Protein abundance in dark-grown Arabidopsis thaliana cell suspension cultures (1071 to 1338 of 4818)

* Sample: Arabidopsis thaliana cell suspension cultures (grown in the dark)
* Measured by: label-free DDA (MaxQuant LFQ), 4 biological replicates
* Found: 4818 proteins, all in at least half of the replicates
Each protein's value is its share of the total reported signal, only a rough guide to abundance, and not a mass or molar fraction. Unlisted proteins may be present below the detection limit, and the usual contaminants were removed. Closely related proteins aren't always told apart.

rank,gene or accession,protein name,abundance (%),seen in
1071,FTSZ1,"Cell division protein FtsZ homolog 1, chloroplastic",0.016,4/4
1072,At1g43190,Polypyrimidine tract-binding protein homolog 3,0.016,4/4
1073,AT4G21105,cytochrome-c oxidase/ electron carrier,0.016,4/4
1074,LA1,La protein 1,0.016,4/4
1075,GEM,GLABRA2 expression modulator,0.016,4/4
1076,GSTT1,Glutathione S-transferase T1,0.016,4/4
1077,At5g58490,NAD(P)-binding Rossmann-fold superfamily protein,0.016,4/4
1078,AT1G18070,Translation elongation factor EF1A/initiation factor IF2gamma family protein,0.016,4/4
1079,NCL,Sodium/calcium exchanger NCL,0.016,4/4
1080,NUA,Nuclear-pore anchor,0.016,4/4
1081,AT1G49670.1,ARP protein (REF),0.016,4/4
1082,MPC1,Mitochondrial pyruvate carrier 1,0.016,4/4
1083,AT3G57890,Tubulin binding cofactor C domain-containing protein,0.016,4/4
1084,At2g47970,NPL4-like protein 2,0.016,4/4
1085,DELTA-OAT,"Ornithine aminotransferase, mitochondrial",0.016,4/4
1086,RPP3B,Large ribosomal subunit protein P3y,0.016,4/4
1087,At3g53180,nodulin/glutamine synthase-like protein,0.016,4/4
1088,NHL3,NDR1/HIN1-like protein 3,0.016,4/4
1089,GSTF8,"Glutathione S-transferase F8, chloroplastic",0.016,4/4
1090,At3g03920,Putative H/ACA ribonucleoprotein complex subunit 1-like protein 1,0.016,4/4
1091,At3g23300,Probable methyltransferase PMT1,0.016,4/4
1092,GRF5,14-3-3-like protein GF14 upsilon,0.016,4/4
1093,At1g05350,Ubiquitin-like modifier-activating enzyme 5,0.016,4/4
1094,RSZ22,Serine/arginine-rich splicing factor RSZ22,0.016,4/4
1095,AT3G55220.1,Cleavage and polyadenylation specificity factor (CPSF) A subunit protein,0.016,4/4
1096,GRXC4,Glutaredoxin-C4,0.016,4/4
1097,PDF2.2,Defensin-like protein 2,0.016,4/4
1098,BRR2A,DExH-box ATP-dependent RNA helicase DExH12,0.016,4/4
1099,At1g36730,Probable eukaryotic translation initiation factor 5-1,0.016,4/4
1100,SYNC3,"Asparagine--tRNA ligase, cytoplasmic 3",0.016,4/4
1101,At1g79990,Coatomer subunit beta'-1,0.016,4/4
1102,AMPD,AMP deaminase,0.016,4/4
1103,PMRT15,Protein arginine N-methyltransferase 1.5,0.015,4/4
1104,FTIP4/FTIP3,FT-interacting protein 4,0.015,4/4
1105,AT5G42150.1,Glutathione S-transferase family protein,0.015,4/4
1106,At5g10160,Thioesterase superfamily protein,0.015,4/4
1107,MPC4,Mitochondrial pyruvate carrier 4,0.015,4/4
1108,STL2P,SEC12-like protein 2,0.015,4/4
1109,At1g67680,SRP72 RNA-binding domain-containing protein,0.015,4/4
1110,SPP2,Probable sucrose-phosphatase 2,0.015,4/4
1111,RANBP1C,Ran-binding protein 1 homolog c,0.015,4/4
1112,At3g13990,dentin sialophosphoprotein%2C putative (DUF1296),0.015,4/4
1113,AT1G29250.1,Alba DNA/RNA-binding protein,0.015,4/4
1114,At4g36680,Small ribosomal subunit protein mL103 (rPPR7),0.015,4/4
1115,CPEFG,"Elongation factor G, chloroplastic",0.015,4/4
1116,AT3G02200,Proteasome component (PCI) domain protein,0.015,4/4
1117,VPS51,Vacuolar protein sorting-associated protein 51 homolog,0.015,4/4
1118,EIF(ISO)4G2,Eukaryotic translation initiation factor isoform 4G-2,0.015,4/4
1119,SR34A,Serine/arginine-rich splicing factor SR34A,0.015,4/4
1120,At1g56190,"Phosphoglycerate kinase 2, chloroplastic",0.015,4/4
1121,MCM5,DNA replication licensing factor MCM5,0.015,4/4
1122,SKS2,Monocopper oxidase-like protein SKS2,0.015,4/4
1123,PATL1,Patellin-1,0.015,4/4
1124,RPS15A,Small ribosomal subunit protein uS19u,0.015,4/4
1125,MVD1,"Diphosphomevalonate decarboxylase MVD1, peroxisomal",0.015,4/4
1126,PIP,Proline iminopeptidase,0.015,4/4
1127,PRP19B,Pre-mRNA-processing factor 19 homolog 2,0.015,4/4
1128,SEC23B,Protein transport protein SEC23 B,0.015,4/4
1129,FTSH3,"ATP-dependent zinc metalloprotease FTSH 3, mitochondrial",0.015,4/4
1130,At4g08520/At1g60970,Coatomer subunit zeta-3,0.015,4/4
1131,CARA,"Carbamoyl phosphate synthase small chain, chloroplastic",0.015,4/4
1132,MCM2,DNA replication licensing factor MCM2,0.015,4/4
1133,CFBP1,"Fructose-1,6-bisphosphatase 1, chloroplastic",0.015,4/4
1134,AT2G21620,Adenine nucleotide alpha hydrolases-like superfamily protein,0.015,4/4
1135,AT4G31340,myosin heavy chain-like protein,0.015,4/4
1136,DHS2,"Phospho-2-dehydro-3-deoxyheptonate aldolase 2, chloroplastic",0.015,4/4
1137,At2g21160,Translocon-associated protein subunit alpha,0.015,4/4
1138,TMN12,Transmembrane 9 superfamily member 12,0.015,4/4
1139,GSTF9,Glutathione S-transferase F9,0.015,4/4
1140,VLN2,Villin-2,0.015,4/4
1141,CAD5,Cinnamyl alcohol dehydrogenase 5,0.015,4/4
1142,GLO5,Glycolate oxidase 3,0.015,4/4
1143,At2g05830,Methylthioribose-1-phosphate isomerase,0.015,4/4
1144,GET3C,ATPase GET3C,0.015,4/4
1145,SCP2,Sterol carrier protein 2,0.015,4/4
1146,CP12-1,"Calvin cycle protein CP12-1, chloroplastic",0.015,4/4
1147,AT5G09620,Octicosapeptide/Phox/Bem1p family protein,0.015,4/4
1148,MSI1,Histone-binding protein MSI1,0.015,4/4
1149,MPK4,Mitogen-activated protein kinase 4,0.015,4/4
1150,NAD-ME2,"NAD-dependent malic enzyme 2, mitochondrial",0.015,4/4
1151,VPS2.1,Vacuolar protein sorting-associated protein 2 homolog 1,0.015,4/4
1152,CKS2,Cyclin-dependent kinases regulatory subunit 2,0.015,4/4
1153,CSN1,COP9 signalosome complex subunit 1,0.014,4/4
1154,ABA2,Xanthoxin dehydrogenase,0.014,4/4
1155,VHA-a3,V-type proton ATPase subunit a3,0.014,4/4
1156,MSBP1,Membrane steroid-binding protein 1,0.014,4/4
1157,AT4G15930,Dynein light chain type 1 family protein,0.014,4/4
1158,SEC221,25.3 kDa vesicle transport protein SEC22-1,0.014,4/4
1159,IPS2,Inositol-3-phosphate synthase isozyme 2,0.014,4/4
1160,At3g49470,Nascent polypeptide-associated complex subunit alpha-like protein 2,0.014,4/4
1161,PLAT1,PLAT domain-containing protein 1,0.014,4/4
1162,MT-CYB,Cytochrome b,0.014,4/4
1163,At3g26770,NAD(P)-binding Rossmann-fold superfamily protein,0.014,4/4
1164,HSK,Homoserine kinase,0.014,4/4
1165,GC6,Golgin candidate 6,0.014,4/4
1166,SDP6,"Glycerol-3-phosphate dehydrogenase SDP6, mitochondrial",0.014,4/4
1167,BCAT5,"Branched-chain-amino-acid aminotransferase 5, chloroplastic",0.014,4/4
1168,RPN9B,26S proteasome non-ATPase regulatory subunit 13 homolog B,0.014,4/4
1169,At1g59960,NAD(P)-linked oxidoreductase superfamily protein,0.014,4/4
1170,FTSH5,"ATP-dependent zinc metalloprotease FTSH 5, chloroplastic",0.014,4/4
1171,At1g27090,glycine-rich protein,0.014,4/4
1172,OST3B,Probable dolichyl-diphosphooligosaccharide--protein glycosyltransferase subunit 3B,0.014,4/4
1173,AT5G43960.2,Nuclear transport factor 2 (NTF2) family protein with RNA binding (RRM-RBD-RNP motifs) domain-containing protein,0.014,4/4
1174,COPT5,Copper transporter 5,0.014,3/4
1175,DUT,Deoxyuridine 5'-triphosphate nucleotidohydrolase,0.014,4/4
1176,At5g06290,"2-Cys peroxiredoxin BAS1-like, chloroplastic",0.014,4/4
1177,ALPHAC-AD,AP-2 complex subunit alpha-2,0.014,4/4
1178,At3g09350,Fes1A,0.014,4/4
1179,TAT,Tyrosine aminotransferase,0.014,4/4
1180,PRP8A/PRP8B,Pre-mRNA-processing-splicing factor 8A,0.014,4/4
1181,At2g44640,TRIGALACTOSYLDIACYLGLYCEROL-like protein,0.014,4/4
1182,SPS2,Probable sucrose-phosphate synthase 2,0.014,4/4
1183,HMGS,Hydroxymethylglutaryl-CoA synthase,0.014,4/4
1184,APT1,"Adenine phosphoribosyltransferase 1, chloroplastic",0.014,4/4
1185,DAPB2,"4-hydroxy-tetrahydrodipicolinate reductase 2, chloroplastic",0.014,4/4
1186,At1g30630,Coatomer subunit epsilon-1,0.014,4/4
1187,AT3G61540.1,alpha/beta-Hydrolases superfamily protein,0.014,4/4
1188,RPS25E/RPS25A,Small ribosomal subunit protein eS25w,0.014,4/4
1189,AT1G76140,Prolyl oligopeptidase family protein,0.014,4/4
1190,RBG3,"Glycine-rich RNA-binding protein 3, mitochondrial",0.014,4/4
1191,VPS53,Vacuolar protein sorting-associated protein 53 A,0.014,4/4
1192,GOS12,Golgi SNAP receptor complex member 1-2,0.014,4/4
1193,AT5G54100.1,SPFH/Band 7/PHB domain-containing membrane-associated protein family,0.014,4/4
1194,OEP24B,"Outer envelope pore protein 24B, chloroplastic",0.014,4/4
1195,At5g61970,signal recognition particle-related / SRP-like protein,0.014,4/4
1196,PDIL1-3,Protein disulfide isomerase-like 1-3,0.014,4/4
1197,DRP1C,Phragmoplastin DRP1C,0.014,4/4
1198,WPP2,WPP domain-containing protein 2,0.014,4/4
1199,RAF24,RAF-like serine/threonine-protein kinase 24,0.014,4/4
1200,At5g51830,Probable fructokinase-7,0.014,4/4
1201,At4g05380,P-loop nucleoside triphosphate hydrolase superfamily protein,0.014,4/4
1202,ISPD,"2-C-methyl-D-erythritol 4-phosphate cytidylyltransferase, chloroplastic",0.014,4/4
1203,OTU5,OVARIAN TUMOR DOMAIN-containing deubiquitinating enzyme 5,0.014,4/4
1204,At4g17260,Lactate/malate dehydrogenase family protein,0.014,4/4
1205,S-ACP-DES5,"Stearoyl-[acyl-carrier-protein] 9-desaturase 5, chloroplastic",0.014,4/4
1206,TOM40-1,Mitochondrial import receptor subunit TOM40-1,0.014,4/4
1207,At1g76160,SKU5 similar 5,0.014,4/4
1208,RH9,"DEAD-box ATP-dependent RNA helicase 9, mitochondrial",0.014,4/4
1209,CYP19-4,Peptidyl-prolyl cis-trans isomerase CYP19-4,0.014,4/4
1210,ALDH3H1,Aldehyde dehydrogenase family 3 member H1,0.014,4/4
1211,At4g02340,alpha/beta-Hydrolases superfamily protein,0.014,4/4
1212,PRMT11,Protein arginine N-methyltransferase 1.1,0.014,4/4
1213,AP4M,AP-4 complex subunit mu,0.014,4/4
1214,CURT1A,"Protein CURVATURE THYLAKOID 1A, chloroplastic",0.014,4/4
1215,AHASS1,"Acetolactate synthase small subunit 1, chloroplastic",0.014,4/4
1216,At2g18110,Elongation factor 1-delta 2,0.014,4/4
1217,At1g31730,AP-4 complex subunit epsilon,0.013,4/4
1218,BTR1,Protein BTR1,0.013,4/4
1219,ISS1,Aromatic aminotransferase ISS1,0.013,4/4
1220,At5g07340,Calnexin homolog 2,0.013,4/4
1221,TIM10,Mitochondrial import inner membrane translocase subunit TIM10,0.013,4/4
1222,SDC,Serine decarboxylase,0.013,4/4
1223,SDRA,Short-chain dehydrogenase/reductase SDRA,0.013,4/4
1224,At3g01800,Ribosome recycling factor,0.013,4/4
1225,At1g16350,Inosine-5'-monophosphate dehydrogenase 2,0.013,4/4
1226,STR4,"Rhodanese-like domain-containing protein 4, chloroplastic",0.013,4/4
1227,RPL18AC,Large ribosomal subunit protein eL20x,0.013,4/4
1228,At5g08100,Isoaspartyl peptidase/L-asparaginase 1,0.013,4/4
1229,ARP7,Actin-related protein 7,0.013,4/4
1230,AKHSDH2,"Bifunctional aspartokinase/homoserine dehydrogenase 2, chloroplastic",0.013,4/4
1231,ACP2/ACP3,"Acyl carrier protein 2, chloroplastic",0.013,4/4
1232,AT5G20660,Zn-dependent exopeptidases superfamily protein,0.013,4/4
1233,At3g04600,"Tryptophan--tRNA ligase, cytoplasmic",0.013,4/4
1234,RPL7AA,Large ribosomal subunit protein eL8z,0.013,3/4
1235,CML14,Probable calcium-binding protein CML14,0.013,4/4
1236,AT4G37190,plasma membrane%2C autoregulation-binding site%2C misato segment II%2C myosin-like%2C tubulin/FtsZ protein,0.013,4/4
1237,ISPG,"4-hydroxy-3-methylbut-2-en-1-yl diphosphate synthase (ferredoxin), chloroplastic",0.013,4/4
1238,PP2AA1,Serine/threonine-protein phosphatase 2A 65 kDa regulatory subunit A alpha isoform,0.013,4/4
1239,TRM9,tRNA (carboxymethyluridine(34)-5-O)-methyltransferase,0.013,4/4
1240,PYRD,"Dihydroorotate dehydrogenase (quinone), mitochondrial",0.013,4/4
1241,At5g27670,Probable histone H2A.5,0.013,4/4
1242,PCMP-H66,"Pentatricopeptide repeat-containing protein At2g15690, mitochondrial",0.013,4/4
1243,HMT-2,Homocysteine S-methyltransferase 2,0.013,4/4
1244,RPL30B,Large ribosomal subunit protein eL30y,0.013,4/4
1245,AGO4,Protein argonaute 4,0.013,4/4
1246,AT4G14930,Survival protein SurE-like phosphatase/nucleotidase,0.013,4/4
1247,At4g28440,Uncharacterized protein At4g28440,0.013,4/4
1248,At2g30620,Histone H1.2,0.013,4/4
1249,At3g15090,GroES-like zinc-binding alcohol dehydrogenase family protein,0.013,4/4
1250,QCR7-1,"Cytochrome b-c1 complex subunit 7-1, mitochondrial",0.013,4/4
1251,TRXM2,"Thioredoxin M2, chloroplastic",0.013,4/4
1252,ARP4,Actin-related protein 4,0.013,4/4
1253,CBR1,NADH--cytochrome b5 reductase 1,0.013,4/4
1254,AT5G55610,isopentenyl-diphosphate delta-isomerase,0.013,4/4
1255,SDH2-1,"Succinate dehydrogenase [ubiquinone] iron-sulfur subunit 1, mitochondrial",0.013,4/4
1256,AT2G30200.1,EMBRYO DEFECTIVE 3147,0.013,4/4
1257,MOR1,Protein MOR1,0.013,4/4
1258,AT1G69250,Nuclear transport factor 2 (NTF2) family protein with RNA binding (RRM-RBD-RNP motifs) domain-containing protein,0.013,4/4
1259,CAP1,Cyclase-associated protein 1,0.013,4/4
1260,APS2,ATP sulfurylase 2,0.013,4/4
1261,PAE7,Pectin acetylesterase 7,0.013,4/4
1262,AT1G67630.1,DNA polymerase alpha 2,0.013,4/4
1263,RH37,DEAD-box ATP-dependent RNA helicase 37,0.013,4/4
1264,PDIL5-2,Protein disulfide-isomerase 5-2,0.013,4/4
1265,ALDH6B2,"Methylmalonate-semialdehyde dehydrogenase [acylating], mitochondrial",0.013,4/4
1266,At2g42710,Ribosomal protein L1p/L10e family,0.013,4/4
1267,SEC24A,Protein transport protein SEC24 A,0.013,4/4
1268,At1g06900,Nardilysin-like,0.013,4/4
1269,CLPP2,"ATP-dependent Clp protease proteolytic subunit 2, mitochondrial",0.013,4/4
1270,AT5G64130,cAMP-regulated phosphoprotein 19-related protein,0.013,4/4
1271,GLX2-4,"Probable hydroxyacylglutathione hydrolase 2, chloroplastic",0.013,4/4
1272,AT1G50380,Prolyl oligopeptidase family protein,0.013,4/4
1273,AT5G19140,aluminum induced protein with YGL and LRDR motifs,0.012,4/4
1274,At5g10730,NAD(P)-binding Rossmann-fold superfamily protein,0.012,4/4
1275,XTH24,Xyloglucan endotransglucosylase/hydrolase protein 24,0.012,4/4
1276,At1g60770,Large ribosomal subunit protein mL101 (rPPR4),0.012,4/4
1277,PDX12,Pyridoxal 5'-phosphate synthase-like subunit PDX1.2,0.012,4/4
1278,G6PD5,"Glucose-6-phosphate 1-dehydrogenase 5, cytoplasmic",0.012,4/4
1279,OXA1L,Mitochondrial inner membrane protein OXA1-like,0.012,4/4
1280,ALDH2B7,"Aldehyde dehydrogenase family 2 member B7, mitochondrial",0.012,4/4
1281,PDS5C,Sister chromatid cohesion protein PDS5 homolog C,0.012,4/4
1282,HDG6,Homeobox-leucine zipper protein HDG6,0.012,4/4
1283,TS2,"Threonine synthase 2, chloroplastic",0.012,4/4
1284,DCD,"Bifunctional D-cysteine desulfhydrase/1-aminocyclopropane-1-carboxylate deaminase, mitochondrial",0.012,4/4
1285,AT3G04710,ankyrin repeat family protein,0.012,4/4
1286,TOPP2,Serine/threonine-protein phosphatase PP1 isozyme 2,0.012,4/4
1287,RAD23B,Ubiquitin receptor RAD23b,0.012,4/4
1288,AT5G66420,TIM-barrel signal transduction protein,0.012,4/4
1289,FTSZ2-1,"Cell division protein FtsZ homolog 2-1, chloroplastic",0.012,4/4
1290,At3g13160,Small ribosomal subunit protein mS79 (rPPR3b),0.012,4/4
1291,SEC8,Exocyst complex component SEC8,0.012,4/4
1292,EXPA4,Expansin-A4,0.012,4/4
1293,AT3G18035.1,winged-helix DNA-binding transcription factor family protein,0.012,4/4
1294,ERF1-2,Eukaryotic peptide chain release factor subunit 1-2,0.012,4/4
1295,RBG5,"Glycine-rich RNA-binding protein 5, mitochondrial",0.012,4/4
1296,UCH3,Ubiquitin carboxyl-terminal hydrolase 3,0.012,4/4
1297,AT1G04850,ubiquitin-associated (UBA)/TS-N domain-containing protein,0.012,4/4
1298,AT5G20060,alpha/beta-Hydrolases superfamily protein,0.012,4/4
1299,MRF3,MA3 DOMAIN-CONTAINING TRANSLATION REGULATORY FACTOR 3,0.012,4/4
1300,RPL32B,Large ribosomal subunit protein eL32y,0.012,4/4
1301,TOC34,"Translocase of chloroplast 34, chloroplastic",0.012,4/4
1302,At1g26460,"Pentatricopeptide repeat-containing protein At1g26460, mitochondrial",0.012,4/4
1303,AT3G47590,alpha/beta-Hydrolases superfamily protein,0.012,4/4
1304,At3g59020,Importin beta-like SAD2 homolog,0.012,4/4
1305,AAE13,Malonate--CoA ligase,0.012,4/4
1306,MBD10,Methyl-CpG-binding domain-containing protein 10,0.012,4/4
1307,AT5G09840.1,Putative endonuclease or glycosyl hydrolase,0.012,4/4
1308,ECR1,NEDD8-activating enzyme E1 catalytic subunit,0.012,4/4
1309,MTK,Methylthioribose kinase,0.012,4/4
1310,PBC1,Proteasome subunit beta type-3-A,0.012,4/4
1311,BAG4,BAG family molecular chaperone regulator 4,0.012,4/4
1312,GC5,Golgin candidate 5,0.012,4/4
1313,At5g19485,transferases/nucleotidyltransferase,0.012,4/4
1314,RD21A,Cysteine proteinase RD21A,0.012,4/4
1315,CYN,Cyanate hydratase,0.012,4/4
1316,At2g37660,"Uncharacterized protein At2g37660, chloroplastic",0.012,4/4
1317,RPS15D,Small ribosomal subunit protein uS19x,0.012,4/4
1318,AT4G36190,Serine carboxypeptidase S28 family protein,0.012,4/4
1319,CUL1,Cullin-1,0.012,4/4
1320,At4g35850,"Pentatricopeptide repeat-containing protein At4g35850, mitochondrial",0.012,4/4
1321,PP2AA3,Serine/threonine-protein phosphatase 2A 65 kDa regulatory subunit A gamma isoform,0.012,4/4
1322,CYT1,Mannose-1-phosphate guanylyltransferase 1,0.012,4/4
1323,AGD9,Probable ADP-ribosylation factor GTPase-activating protein AGD9,0.012,4/4
1324,RBP47B,Polyadenylate-binding protein RBP47B,0.012,4/4
1325,CSP2,Cold shock protein 2,0.012,4/4
1326,RPL35AD/RPL35AC,Large ribosomal subunit protein eL33x,0.012,4/4
1327,At3g07230,wound-responsive protein-like protein,0.012,4/4
1328,AT3G52390,TatD related DNase,0.012,4/4
1329,UXS1,UDP-glucuronic acid decarboxylase 1,0.012,4/4
1330,AT5G52580,RabGAP/TBC domain-containing protein,0.012,4/4
1331,TPR2,Topless-related protein 2,0.012,4/4
1332,At2g17340,Damage-control phosphatase At2g17340,0.011,4/4
1333,ITPK4,"Inositol 1,3,4-trisphosphate 5/6-kinase 4",0.011,4/4
1334,VHA-a2,V-type proton ATPase subunit a2,0.011,4/4
1335,At1g64880,Ribosomal protein S5 family protein,0.011,4/4
1336,AT2G16460,coiled-coil 90B-like protein (DUF1640),0.011,4/4
1337,KEG,E3 ubiquitin-protein ligase KEG,0.011,4/4
1338,VAMP721/VAMP722,Vesicle-associated membrane protein 721,0.011,4/4